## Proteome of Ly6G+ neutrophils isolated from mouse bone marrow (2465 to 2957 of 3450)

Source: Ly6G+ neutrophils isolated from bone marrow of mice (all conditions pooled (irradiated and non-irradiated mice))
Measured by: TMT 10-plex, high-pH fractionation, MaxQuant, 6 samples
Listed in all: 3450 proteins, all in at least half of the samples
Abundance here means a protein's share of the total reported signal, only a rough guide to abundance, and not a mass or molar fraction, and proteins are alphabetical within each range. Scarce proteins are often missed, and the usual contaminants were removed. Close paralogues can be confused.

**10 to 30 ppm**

Aacs
Aatk
Acot13
Actr1b
Actr5
Adam17
Ado
Akap8
Akr7a2
Ankrd28
Arfgap3
Arhgef18
Arid4a
Arl6ip6
Asf1b
Aspscr1
Atad2b
Atf1
Atp6v1d
Atp6v1f
Basp1
Bles03
Blvrb
Bst1
Ca2
Capn7
Cbr2
Ccdc125
Ccdc47
Cd2bp2
Cdk5rap3
Cds2
Cers6
Cherp
Chkb
Ciao3
Ckb
Cnot11
Cnot3
Coa3
Copz1
Coro2a
Cpsf1
Cpsf3
Cpsf4
Cpt2
Ctage5
Ctc1
Ctdp1
Ctsl/Cts8
Cyp4f3
Dach1
Daglb
Ddhd2
Ddx19b
Derl1
Dgka
Dip2b
Dpm1
Dynlt1
Ehbp1l1
Ehd4
Eif4a2
Emc1
Emilin2
Enpp4
Ercc6l
Erg
Exosc5
Exosc7
Ezh2/Ezh1
Fadd
Fahd2a
Fam50a
Fam76b
Fam98a
Fnta
Galm
Gba2
Gbf1
Gcc1
Gcc2
Gins3
Golga5
Gosr2
Gss
Gstt2
Gtf2e1
Gtpbp4
Gusb
Hdhd2
Hide1
Hmbs
Huwe1
Idi1
Ifi30
Ighm
Ing4
IntS13
Ints5
Ints6
Irf2
Itm2b
Itprip
Kif2c
Krt19
Lamtor5
Lancl2
Lgals9
Maea
Milr1
Mix23
Mlkl
Morc3
Mpp7
Msrb1
Mtmr9
Mtx1
Mylk
Myo1c
Naa12
Naa40
Naip2
Naxd
Nbas
Ndufb3
Ndufs8
Nedd4
Nek9
Nelfa
Nit2
Nmi
Nop9
Nr3c1
Nras
Nudcd3
Nudt2
Nup88
Oas3
Pank2
Pcid2
Pdxk
Pgrmc2
Phkb
Pi4ka
Pigk
Pik3r4
Pin1
Pitrm1
Plgrkt
Polr2e
Polr2l
Ppat
Ppbp
Ppic
Ppp1r9b
Ppp2cb
Ppp2r2d
Ppp2r5e
Ppp4r2
Prcc
Prim2
Prkab1
Prkd2
Psd4
Psmg4
Psph
Pten
Pum2
Rab28
Rab5a
Rad23a
Rad50
Rapgef6
Rassf5
Rbmx
Rbpj
Rbx1
Rcn1
Riok3
Rpa3
Satb1
Scaf11
Scaf4/Scaf8
Sec16a
Sec63
Seh1l
Sema4d
Serpina3k
Sf3b4
Sirt1
Slc12a6
Slc16a1
Slc25a10
Slc25a13
Smc5
Smn1
Smndc1
Smpd4
Snx17
Snx5
Sort1
Stam
Strn4
Suclg2
Supt4h1b/Supt4h1a
Sytl1
Tax1bp1
Tbcel
Tbk1
Tfe3
Tfrc
Timm50
Tm7sf3
Tmem30a
Tmem63a
Tprg1l
Trappc12
Trrap
Tsnax
Tspo
Ttc1
Uck1
Uvrag
Vav3
Vezf1
Vps26a
Vps28
Vps45
Vps51
Vrk3
Vta1
Vti1a
Wdfy4
Wdr45b
Wdr48
Wrnip1
Xpo5
Xrn1
Ylpm1
Ythdf2
Zfp91

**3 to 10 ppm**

9930111J21Rik2
Aagab
Aak1
Acaa1a/Acaa1b
Acad8
Acat2
Acp6
Actn3
Actr8
Acy1
Ahcyl2
Akna
Akr1b8
Ano6
Arfip1
Ash2l
Ass1
Atg16l1
Atg5
Atp5mf
B4galt1
Bak1
Brcc3
Brd7
Ccnk
Ccpg1
Cd84
Cdk12
Cdk19
Celf1
Cep55
Chchd2
Chd1
Chek2
Clasp2
Clp1
Cnpy4
Cog3
Cog6
Cog7
Col2a1
Colgalt1
Commd6
Commd9
Cpsf2
Crip1
Crk
Cyth1
Degs1
Dennd3
Dffa
Dgkz
Dhrs9
Dhx38
Dnajc1
Ebna1bp2
Eef2k
Eefsec
Efr3a
Emc7
Entpd1
Epb41
Epb41l2
Erbin
Exosc10
Exosc8
Fau
Fcgr4
Fga
Fgb
Fhip1b
Fth1
Galc
Gipc1
Glul
Gmeb1
Golga3
Gon7
Gpatch8
Gpd1
Gphn
Guk1
Hagh
Hccs
Hectd3
Helb
Hexim1
Hmgn1
Hnrnph3
Hspbp1
Iah1
Itch
Jpt2
Kat8
Kif11
Kif13b
Kif21b
Klhdc4
Lancl1
Larp4b
Ldah
Lin7c
Lmf2
Lpcat1
Lpgat1
Lrmda
Lrrc57
Macf1
Manba
Map1b
Map4k4
Maz
Mecr
Med16
Mfap1b/Mfap1a
Mgat2
Mgll
Micos13
Mon2
Mospd2
Mrc1
Mrpl13
Myg1
Myo1b
Myoz1
Ncaph2
Ndufa10
Ndufa8
Ndufb10
Ndufs2
Ndufs5
Ndufs7
Nemf
Nfu1
Nhlrc2
Nhlrc3
Nol11
Nrf1
Nsd2
Ntpcr
Nubp1
Nup43
Nvl
Orc3
Pcca
Pcnt
Pea15
Pgm3
Pgrmc1
Phf3
Pira11
Pla2g7
Plrg1
Pnpo
Pola1
Pold1
Poldip3
Ppp1r10
Pqbp1
Prg3
Prkrip1
Prorsd1
Prpsap1
Prrc2a
Psmg2
Ptges2
Splicing factor C9orf78 homolog (Q3TQI7)
Qki
Rab3gap1
Rab4b
Rabep2
Rabggta
Ralgapb
Rasa3
Rbbp6
Rbks
Reps1
Rer1
Rhbdf2
Rida
Rif1
Rmdn1
Rps24
Rps6ka2
Rtf1
Sap30
Sars2
Sel1l
Siglec12
Slc4a1ap
Smad2
Snx18
Soat1
Spast
Spc24
Spi1
Spin1
Srp19
Srpk2
Ss18
Stat2
Stk16
Stub1
Suv39h1
Szrd1
Taf12
Taf5
Taf6
Tdrd7
Tf
Tgm2
Thoc3
Timm10
Timm13
Tm9sf4
Tmed5
Tmem165
Tmem201
Tmf1
Tmsb15l
Tomm22
Traf7
Trappc4
Trip11
Tssc4
Txlna
Txnl4a
Tyms
Uba3
Ubp1
Ubqln2
Ubr2
Ubr5
Uhrf1
Use1
Usf2
Usp24
Usp25
Vps35l
Vps39
Washc2
Washc3
Wtap
Xpo7
Xrcc6
Ythdc2
Zbtb7b
Zc3h14
Znf207
Znfx1
Zwilch